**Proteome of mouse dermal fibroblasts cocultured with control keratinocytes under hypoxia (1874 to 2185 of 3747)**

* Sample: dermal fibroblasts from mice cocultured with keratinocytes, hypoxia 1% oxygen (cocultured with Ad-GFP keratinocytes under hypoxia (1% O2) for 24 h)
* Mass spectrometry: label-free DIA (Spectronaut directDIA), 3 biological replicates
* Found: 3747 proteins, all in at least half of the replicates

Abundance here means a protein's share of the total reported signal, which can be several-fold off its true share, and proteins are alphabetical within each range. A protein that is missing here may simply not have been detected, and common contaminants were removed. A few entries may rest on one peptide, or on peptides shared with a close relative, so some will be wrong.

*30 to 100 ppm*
* Aak1, AP2-associated protein kinase 1 [Q3UHJ0]
* Acad8, Isobutyryl-CoA dehydrogenase, mitochondrial [Q9D7B6]
* Acad9, Complex I assembly factor ACAD9, mitochondrial [Q8JZN5]
* Acox1, Peroxisomal acyl-coenzyme A oxidase 1 [Q9R0H0]
* Acp3, Prostatic acid phosphatase [Q8CE08]
* Ado, 2-aminoethanethiol dioxygenase [Q6PDY2]
* Ago2, Protein argonaute-2 [Q8CJG0]
* Aip, AH receptor-interacting protein [O08915]
* Alg2, Alpha-1,3/1,6-mannosyltransferase ALG2 [Q9DBE8]
* Apip, Methylthioribulose-1-phosphate dehydratase [Q9WVQ5]
* Apmap, Adipocyte plasma membrane-associated protein [Q9D7N9]
* Arfgap1, ADP-ribosylation factor GTPase-activating protein 1 [Q9EPJ9]
* Arhgef12, Rho guanine nucleotide exchange factor 12 [Q8R4H2]
* Arl2, ADP-ribosylation factor-like protein 2 [Q9D0J4]
* Ate1, Arginyl-tRNA--protein transferase 1 [Q9Z2A5]
* Atg3, Ubiquitin-like-conjugating enzyme ATG3 [Q9CPX6]
* Atl2, Atlastin-2 [Q6PA06]
* Atp13a1, Endoplasmic reticulum transmembrane helix translocase [Q9EPE9]
* Atp6v0a1, V-type proton ATPase 116 kDa subunit a 1 [Q9Z1G4]
* Bak1, Bcl-2 homologous antagonist/killer [O08734]
* Bud31, Protein BUD31 homolog [Q6PGH1]
* Bzw2, eIF5-mimic protein 1 [Q91VK1]
* C1qtnf5, Complement C1q tumor necrosis factor-related protein 5 [Q8K479]
* Cab39, Calcium-binding protein 39 [Q06138]
* Cab39l, Calcium-binding protein 39-like [Q9DB16]
* Camk1, Calcium/calmodulin-dependent protein kinase type 1 [Q91YS8]
* Cask, Peripheral plasma membrane protein CASK [O70589]
* Casp3, Caspase-3 [P70677]
* Casp6, Caspase-6 [O08738]
* Ccar1, Cell division cycle and apoptosis regulator protein 1 [Q8CH18]
* Ccdc124, Coiled-coil domain-containing protein 124 [Q9D8X2]
* Ccdc22, Coiled-coil domain-containing protein 22 [Q9JIG7]
* Cd151, CD151 antigen [O35566]
* Cdc42bpa, Serine/threonine-protein kinase MRCK alpha [Q3UU96]
* Cdc5l, Cell division cycle 5-like protein [Q6A068]
* Cdk2, Cyclin-dependent kinase 2 [P97377]
* Cdk5, Cyclin-dependent kinase 5 [P49615]
* Chmp5, Charged multivesicular body protein 5 [Q9D7S9]
* Chp1, Calcineurin B homologous protein 1 [P61022]
* Cisd1, CDGSH iron-sulfur domain-containing protein 1 [Q91WS0]
* Ckmt1, Creatine kinase U-type, mitochondrial [P30275]
* Clec2d/Clec2g, C-type lectin domain family 2 member D [Q91V08]
* Cltb, Clathrin light chain B [Q6IRU5]
* Cnot1, CCR4-NOT transcription complex subunit 1 [Q6ZQ08]
* Col4a1, Collagen alpha-1(IV) chain [P02463]
* Colec12, Collectin-12 [Q8K4Q8]
* Commd2, COMM domain-containing protein 2 [Q8BXC6]
* Copg2, Coatomer subunit gamma-2 [Q9QXK3]
* Cox4i2, Cytochrome c oxidase subunit 4 isoform 2, mitochondrial [Q91W29]
* Cpt2, Carnitine O-palmitoyltransferase 2, mitochondrial [P52825]
* Creg1, Protein CREG1 [O88668]
* Creld1, Protein disulfide isomerase Creld1 [Q91XD7]
* Cryz, Quinone oxidoreductase [P47199]
* Csnk1a1, Casein kinase I isoform alpha [Q8BK63]
* Ctbp2, C-terminal-binding protein 2 [P56546]
* Ctnnbl1, Beta-catenin-like protein 1 [Q9CWL8]
* Cul1, Cullin-1 [Q9WTX6]
* Cul4b, Cullin-4B [A2A432]
* Cul5, Cullin-5 [Q9D5V5]
* Cxcl14, C-X-C motif chemokine 14 [Q9WUQ5]
* Cyp51a1, Lanosterol 14-alpha demethylase [Q8K0C4]
* Cyth3, Cytohesin-3 [O08967]
* Dcps, m7GpppX diphosphatase [Q9DAR7]
* Dctn4, Dynactin subunit 4 [Q8CBY8]
* Dcun1d1, DCN1-like protein 1 [Q9QZ73]
* Ddi2, Protein DDI1 homolog 2 [A2ADY9]
* Ddrgk1, DDRGK domain-containing protein 1 [Q80WW9]
* Dnajc8, DnaJ homolog subfamily C member 8 [Q6NZB0]
* Drg2, Developmentally-regulated GTP-binding protein 2 [Q9QXB9]
* Dusp3, Dual specificity protein phosphatase 3 [Q9D7X3]
* Dynlrb1, Dynein light chain roadblock-type 1 [P62627]
* Ece1, Endothelin-converting enzyme 1 [Q4PZA2]
* Eci2, Enoyl-CoA delta isomerase 2 [Q9WUR2]
* Ecpas, Proteasome adapter and scaffold protein ECM29 [Q6PDI5]
* Eef1e1, Eukaryotic translation elongation factor 1 epsilon-1 [Q9D1M4]
* Efemp2, EGF-containing fibulin-like extracellular matrix protein 2 [Q9WVJ9]
* Eif2b4, Translation initiation factor eIF2B subunit delta [Q61749]
* Eif2b5, Translation initiation factor eIF2B subunit epsilon [Q8CHW4]
* Elmo2, Engulfment and cell motility protein 2 [Q8BHL5]
* Emc4, ER membrane protein complex subunit 4 [Q9CZX9]
* Endod1, Endonuclease domain-containing 1 protein [Q8C522]
* Ephb3/Ephb4, Ephrin type-B receptor 3 [P54754]
* Erap1, Endoplasmic reticulum aminopeptidase 1 [Q9EQH2]
* Erc1, ELKS/Rab6-interacting/CAST family member 1 [Q99MI1]
* Erlin2, Erlin-2 [Q8BFZ9]
* Ermp1, Endoplasmic reticulum metallopeptidase 1 [Q3UVK0]
* Exoc4, Exocyst complex component 4 [O35382]
* Fam114a2, Protein FAM114A2 [Q8VE88]
* Fam98b, Protein FAM98B [Q80VD1]
* Fblim1, Filamin-binding LIM protein 1 [Q71FD7]
* Fbll1, RNA 2'-O-methyltransferase FBLL1 [Q80WS3]
* Fech, Ferrochelatase, mitochondrial [P22315]
* Filip1l, Filamin A-interacting protein 1-like [Q6P6L0]
* Fip1l1, Pre-mRNA 3'-end-processing factor FIP1 [Q9D824]
* FRRS1, Ferric-chelate reductase 1 [Q8K385]
* Galnt2, Polypeptide N-acetylgalactosaminyltransferase 2 [Q6PB93]
* Gda, Guanine deaminase [Q9R111]
* Gla, Alpha-galactosidase A [P51569]
* Gm2a, Ganglioside GM2 activator [Q60648]
* Gna13, Guanine nucleotide-binding protein subunit alpha-13 [P27601]
* Golga2, Golgin subfamily A member 2 [Q921M4]
* Gorasp1, Golgi reassembly-stacking protein 1 [Q91X51]
* Gpd2, Glycerol-3-phosphate dehydrogenase, mitochondrial [Q64521]
* Gpm6b, Neuronal membrane glycoprotein M6-b [P35803]
* Grn, Progranulin [P28798]
* Gyg1, Glycogenin-1 [Q9R062]
* Hacd2, Very-long-chain (3R)-3-hydroxyacyl-CoA dehydratase 2 [Q9D3B1]
* Hikeshi, Protein Hikeshi [Q9DD02]
* Hmgn5, High mobility group nucleosome-binding domain-containing protein 5 [Q9JL35]
* Hook3, Protein Hook homolog 3 [Q8BUK6]
* Hpcal1, Hippocalcin-like protein 1 [P62748]
* Iars2, Isoleucine--tRNA ligase, mitochondrial [Q8BIJ6]
* Ifi211, Interferon-activable protein 211 [P0DOV1]
* Igf2, Insulin-like growth factor 2 [P09535]
* Igf2bp2, Insulin-like growth factor 2 mRNA-binding protein 2 [Q5SF07]
* Igfbp2, Insulin-like growth factor-binding protein 2 [P47877]
* Igsf8, Immunoglobulin superfamily member 8 [Q8R366]
* Ilvbl, 2-hydroxyacyl-CoA lyase 2 [Q8BU33]
* Impact, Protein IMPACT [O55091]
* Irf2bp2, Interferon regulatory factor 2-binding protein 2 [E9Q1P8]
* Jagn1, Protein jagunal homolog 1 [Q5XKN4]
* Jak1, Tyrosine-protein kinase JAK1 [P52332]
* Jpt1, Jupiter microtubule associated homolog 1 [P97825]
* Jup, Junction plakoglobin [Q02257]
* Kif1a, Kinesin-like protein KIF1A [P33173]
* Kpna6, Importin subunit alpha-7 [O35345]
* Kras, GTPase KRas [P32883]
* Larp4b, La-related protein 4B [Q6A0A2]
* Layn, Layilin [Q8C351]
* Ldah, Lipid droplet-associated hydrolase [Q8BVA5]
* Ldhb, L-lactate dehydrogenase B chain [P16125]
* Lemd2, LEM domain-containing protein 2 [Q6DVA0]
* Lgalsl, Galectin-related protein [Q8VED9]
* Lipa, Lysosomal acid lipase/cholesteryl ester hydrolase [Q9Z0M5]
* Loxl1, Lysyl oxidase homolog 1 [P97873]
* Lpl, Lipoprotein lipase [P11152]
* Lss, Lanosterol synthase [Q8BLN5]
* Luzp1, Leucine zipper protein 1 [Q8R4U7]
* Ly6d, Lymphocyte antigen 6D [P35459]
* Lypla1, Acyl-protein thioesterase 1 [P97823]
* Lypla2, Acyl-protein thioesterase 2 [Q9WTL7]
* Maged1, Melanoma-associated antigen D1 [Q9QYH6]
* Map1a, Microtubule-associated protein 1A [Q9QYR6]
* Map1b, Microtubule-associated protein 1B [P14873]
* Mapk14, Mitogen-activated protein kinase 14 [P47811]
* Mcm5, DNA replication licensing factor MCM5 [P49718]
* Mcm6, DNA replication licensing factor MCM6 [P97311]
* Mical2, [F-actin]-monooxygenase MICAL2 [Q8BML1]
* Mmgt1, ER membrane protein complex subunit 5 [Q8K273]
* Mpc2, Mitochondrial pyruvate carrier 2 [Q9D023]
* Mrpl22, Large ribosomal subunit protein uL22m [Q8BU88]
* Mrps5, Small ribosomal subunit protein uS5m [Q99N87]
* Msmo1, Methylsterol monooxygenase 1 [Q9CRA4]
* Mta2, Metastasis-associated protein MTA2 [Q9R190]
* Mtatp8, ATP synthase F(0) complex subunit 8 [P03930]
* Mtch1, Mitochondrial carrier homolog 1 [Q791T5]
* Mtpn, Myotrophin [P62774]
* Mustn1, Musculoskeletal embryonic nuclear protein 1 [Q99JI1]
* Naa10, N-alpha-acetyltransferase 10 [Q9QY36]
* Ncapd2, Condensin complex subunit 1 [Q8K2Z4]
* Ncoa5, Nuclear receptor coactivator 5 [Q91W39]
* Ndc1, Nucleoporin NDC1 [Q8VCB1]
* Ndufa1, NADH dehydrogenase [ubiquinone] 1 alpha subcomplex subunit 1 [O35683]
* Ndufa5, NADH dehydrogenase [ubiquinone] 1 alpha subcomplex subunit 5 [Q9CPP6]
* Ndufc2, NADH dehydrogenase [ubiquinone] 1 subunit C2 [Q9CQ54]
* Ndufs5, NADH dehydrogenase [ubiquinone] iron-sulfur protein 5 [Q99LY9]
* Nectin2, Nectin-2 [P32507]
* Nipsnap2, Protein NipSnap homolog 2 [O55126]
* Nit2, Omega-amidase NIT2 [Q9JHW2]
* Nop2, 28S rRNA (cytosine-C(5))-methyltransferase [Q922K7]
* Nqo2, Ribosyldihydronicotinamide dehydrogenase [quinone] [Q9JI75]
* Nrdc, Nardilysin [Q8BHG1]
* Nrde2, Nuclear exosome regulator NRDE2 [Q80XC6]
* Nucb1, Nucleobindin-1 [Q02819]
* Nudt3, Diphosphoinositol polyphosphate phosphohydrolase 1 [Q9JI46]
* Numbl, Numb-like protein [O08919]
* Nup62, Nuclear pore glycoprotein p62 [Q63850]
* Ociad1, OCIA domain-containing protein 1 [Q9CRD0]
* Ogfr, Opioid growth factor receptor [Q99PG2]
* Pak1, Serine/threonine-protein kinase PAK 1 [O88643]
* Palm, Paralemmin-1 [Q9Z0P4]
* Papss1, Bifunctional 3'-phosphoadenosine 5'-phosphosulfate synthase 1 [Q60967]
* Papss2, Bifunctional 3'-phosphoadenosine 5'-phosphosulfate synthase 2 [O88428]
* Pbdc1, Protein PBDC1 [Q9D0B6]
* Pcmt1, Protein-L-isoaspartate(D-aspartate) O-methyltransferase [P23506]
* Pdcl3, Phosducin-like protein 3 [Q8BVF2]
* Pdxk, Pyridoxal kinase [Q8K183]
* Pgam5, Serine/threonine-protein phosphatase PGAM5, mitochondrial [Q8BX10]
* Pigk, GPI-anchor transamidase [Q9CXY9]
* Plaur, Urokinase plasminogen activator surface receptor [P35456]
* Plcb3, 1-phosphatidylinositol 4,5-bisphosphate phosphodiesterase beta-3 [P51432]
* Plgrkt, Plasminogen receptor (KT) [Q9D3P8]
* Plrg1, Pleiotropic regulator 1 [Q922V4]
* Pmpcb, Mitochondrial-processing peptidase subunit beta [Q9CXT8]
* Pnn, Pinin [O35691]
* Poglut3, Protein O-glucosyltransferase 3 [G5E897]
* Ppp1r11, E3 ubiquitin-protein ligase PPP1R11 [Q8K1L5]
* Ppp2r5c, Serine/threonine-protein phosphatase 2A 56 kDa regulatory subunit gamma isoform [Q60996]
* Ppt2, Lysosomal thioesterase PPT2 [O35448]
* Prkaa1, 5'-AMP-activated protein kinase catalytic subunit alpha-1 [Q5EG47]
* Prkca, Protein kinase C alpha type [P20444]
* Prpf31, U4/U6 small nuclear ribonucleoprotein Prp31 [Q8CCF0]
* Psmg1, Proteasome assembly chaperone 1 [Q9JK23]
* Pspc1, Paraspeckle component 1 [Q8R326]
* Pten, Phosphatidylinositol 3,4,5-trisphosphate 3-phosphatase and dual-specificity protein phosphatase PTEN [O08586]
* Ptx3, Pentraxin-related protein PTX3 [P48759]
* Pycr3, Pyrroline-5-carboxylate reductase 3 [Q9DCC4]
* Pygl, Glycogen phosphorylase, liver form [Q9ET01]
* Q91V76, Ester hydrolase C11orf54 homolog
* Qdpr, Dihydropteridine reductase [Q8BVI4]
* Rab32, Ras-related protein Rab-32 [Q9CZE3]
* Rae1, mRNA export factor [Q8C570]
* Rbm17, Splicing factor 45 [Q8JZX4]
* Rdh14, Retinol dehydrogenase 14 [Q9ERI6]
* Renbp, N-acylglucosamine 2-epimerase [P82343]
* Rheb, GTP-binding protein Rheb [Q921J2]
* Rigi, Antiviral innate immune response receptor RIG-I [Q6Q899]
* Rnd3, Rho-related GTP-binding protein RhoE [P61588]
* Romo1, Reactive oxygen species modulator 1 [P60603]
* Rpl37, Large ribosomal subunit protein eL37 [Q9D823]
* Rps6ka3, Ribosomal protein S6 kinase alpha-3 [P18654]
* Rrp12, RRP12-like protein [Q6P5B0]
* Rwdd1, RWD domain-containing protein 1 [Q9CQK7]
* S100a13, Protein S100-A13 [P97352]
* S100a16, Protein S100-A16 [Q9D708]
* Sash1, SAM and SH3 domain-containing protein 1 [P59808]
* Sccpdh, Saccharopine dehydrogenase-like oxidoreductase [Q8R127]
* Sdc1, Syndecan-1 [P18828]
* Sdcbp, Syntenin-1 [O08992]
* Sdf2l1, Stromal cell-derived factor 2-like protein 1 [Q9ESP1]
* Seh1l, Nucleoporin SEH1 [Q8R2U0]
* Setd3, Actin-histidine N-methyltransferase [Q91WC0]
* Setd7, Histone-lysine N-methyltransferase SETD7 [Q8VHL1]
* Sf3b4, Splicing factor 3B subunit 4 [Q8QZY9]
* Sf3b6, Splicing factor 3B subunit 6 [P59708]
* Sgcd, Delta-sarcoglycan [P82347]
* Slc12a4, Solute carrier family 12 member 4 [Q9JIS8]
* Slc16a1, Monocarboxylate transporter 1 [P53986]
* Slc30a7, Zinc transporter 7 [Q9JKN1]
* Slc33a1, Acetyl-coenzyme A transporter 1 [Q99J27]
* Smad1/Smad5/Smad2/…, Mothers against decapentaplegic homolog 1 [P70340]
* Smarca5, SWI/SNF-related matrix-associated actin-dependent regulator of chromatin subfamily A member 5 [Q91ZW3]
* Smarcb1, SWI/SNF-related matrix-associated actin-dependent regulator of chromatin subfamily B member 1 [Q9Z0H3]
* Smarce1, SWI/SNF-related matrix-associated actin-dependent regulator of chromatin subfamily E member 1 [O54941]
* Smyd5, Protein-lysine N-trimethyltransferase SMYD5 [Q3TYX3]
* Snrnp40, U5 small nuclear ribonucleoprotein 40 kDa protein [Q6PE01]
* Spag9, C-Jun-amino-terminal kinase-interacting protein 4 [Q58A65]
* Spart, Spartin [Q8R1X6]
* Spata16, Spermatogenesis-associated protein 16 [Q8C636]
* Spns1, Protein spinster homolog 1 [Q8R0G7]
* Srp19, Signal recognition particle 19 kDa protein [Q9D7A6]
* Srpx, Sushi-repeat-containing protein SRPX [Q9R0M3]
* Srrm1, Serine/arginine repetitive matrix protein 1 [Q52KI8]
* Srsf9, Serine/arginine-rich splicing factor 9 [Q9D0B0]
* Ssbp1, Single-stranded DNA-binding protein, mitochondrial [Q9CYR0]
* Stard3nl, STARD3 N-terminal-like protein [Q9DCI3]
* Stard5, StAR-related lipid transfer protein 5 [Q9EPQ7]
* Stim1, Stromal interaction molecule 1 [P70302]
* Sting1, Stimulator of interferon genes protein [Q3TBT3]
* Ston1, Stonin-1 [Q8CDJ8]
* Sts, Steryl-sulfatase [P50427]
* Stub1, E3 ubiquitin-protein ligase CHIP [Q9WUD1]
* Swap70, Switch-associated protein 70 [Q6A028]
* Synpo2, Synaptopodin-2 [Q91YE8]
* Tbc1d15, TBC1 domain family member 15 [Q9CXF4]
* Tbcd, Tubulin-specific chaperone D [Q8BYA0]
* Tcof1, Treacle protein [O08784]
* Tfpi, Tissue factor pathway inhibitor [O54819]
* Tgm2, Protein-glutamine gamma-glutamyltransferase 2 [P21981]
* Thumpd1, THUMP domain-containing protein 1 [Q99J36]
* Timm44, Mitochondrial import inner membrane translocase subunit TIM44 [O35857]
* Tiprl, TIP41-like protein [Q8BH58]
* Tjp1, Tight junction protein 1 [P39447]
* Tlcd2, TLC domain-containing protein 2 [Q8VC26]
* Tmbim1, Protein lifeguard 3 [Q8BJZ3]
* Tmbim6, Bax inhibitor 1 [Q9D2C7]
* Tmem126a, Transmembrane protein 126A [Q9D8Y1]
* Tmem165, Putative divalent cation/proton antiporter TMEM165 [P52875]
* Tmem176a, Transmembrane protein 176A [Q9DCS1]
* Tmem256, Transmembrane protein 256 [Q5F285]
* Tmem97, Sigma intracellular receptor 2 [Q8VD00]
* Tmtc3, Protein O-mannosyl-transferase TMTC3 [Q8BRH0]
* Tnfaip2, Tumor necrosis factor alpha-induced protein 2 [Q61333]
* Tom1, Target of Myb1 membrane trafficking protein [O88746]
* Tor1b, Torsin-1B [Q9ER41]
* Trappc3, Trafficking protein particle complex subunit 3 [O55013]
* Trip13, Pachytene checkpoint protein 2 homolog [Q3UA06]
* Tsnax, Translin-associated protein X [Q9QZE7]
* Txnip, Thioredoxin-interacting protein [Q8BG60]
* Uba5, Ubiquitin-like modifier-activating enzyme 5 [Q8VE47]
* Ubap2, Ubiquitin-associated protein 2 [Q91VX2]
* Ube2e1/Ube2e3/Ube2e2, Ubiquitin-conjugating enzyme E2 E1 [P52482]
* Ube2j1, Ubiquitin-conjugating enzyme E2 J1 [Q9JJZ4]
* Ubfd1, Ubiquitin domain-containing protein UBFD1 [Q78JW9]
* Ubtf, Nucleolar transcription factor 1 [P25976]
* Unc45a, Protein unc-45 homolog A [Q99KD5]
* Uqcr11, Cytochrome b-c1 complex subunit 10 [Q9CPX8]
* Urod, Uroporphyrinogen decarboxylase [P70697]
* Usp7, Ubiquitin carboxyl-terminal hydrolase 7 [Q6A4J8]
* Vkorc1l1, Vitamin K epoxide reductase complex subunit 1-like protein 1 [Q6TEK5]
* Vmp1, Vacuole membrane protein 1 [Q99KU0]
* Vps25, Vacuolar protein-sorting-associated protein 25 [Q9CQ80]
* Vti1b, Vesicle transport through interaction with t-SNAREs homolog 1B [O88384]
* Wasf2, Actin-binding protein WASF2 [Q8BH43]
* Wbp11, WW domain-binding protein 11 [Q923D5]
* Wdr11, WD repeat-containing protein 11 [Q8K1X1]
* Wdr18, WD repeat-containing protein 18 [Q4VBE8]
* Wipf1, WAS/WASL-interacting protein family member 1 [Q8K1I7]
* Wnk1, Serine/threonine-protein kinase WNK1 [P83741]
* Yif1a, Protein YIF1A [Q91XB7]
* Zfp36l2/Zfp36l1, mRNA decay activator protein ZFP36L2 [P23949]
* Zpr1, Zinc finger protein ZPR1 [Q62384]